# MPI – Mannose-6-phosphate isomerase, Macaca mulatta

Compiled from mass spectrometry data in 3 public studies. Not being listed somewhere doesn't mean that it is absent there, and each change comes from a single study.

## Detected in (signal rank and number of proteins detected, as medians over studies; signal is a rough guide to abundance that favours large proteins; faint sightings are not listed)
seminal plasma	rank 350 of 1600 (1 study)
entorhinal cortex	rank 540 of 1300 (1 study)
skeletal muscle	rank 740 of 2000 (1 study)
hippocampus	rank 1600 of 5800 (1 study)
primary visual cortex	rank 760 of 1200 (1 study)
hypothalamus	rank 1800 of 6100 (1 study)
cecum	rank 2000 of 6500 (1 study)
uterus	rank 1900 of 4800 (1 study)
kidney	rank 2100 of 5900 (1 study)
duodenum	rank 2200 of 5900 (1 study)
frontal pole	rank 2300 of 6000 (1 study)
pancreas	rank 2200 of 5300 (1 study)
skin of back	rank 2300 of 5300 (1 study)
adrenal gland	rank 2800 of 7100 (1 study)
thyroid gland	rank 2300 of 5000 (1 study)
liver	rank 2400 of 4900 (1 study)
pituitary gland	rank 3200 of 7200 (1 study)
spleen	rank 3100 of 6400 (1 study)
thymus	rank 3200 of 6800 (1 study)
lung	rank 3100 of 6200 (1 study)
ovary	rank 2800 of 4400 (1 study)